**Caenorhabditis elegans CELE_H21P03.2 Non-structural maintenance of chromosomes element 4**

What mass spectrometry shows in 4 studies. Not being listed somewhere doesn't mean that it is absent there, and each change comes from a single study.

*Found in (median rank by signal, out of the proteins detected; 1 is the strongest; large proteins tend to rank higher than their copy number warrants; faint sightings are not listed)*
  whole body; no. 2700 of 4900 (2 studies, 1900 to 3500)
  young adult; no. 3400 of 5400 (1 study)

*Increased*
  ufd-3 mutant vs wild type [whole Caenorhabditis elegans worms]: 1.7x (n=3)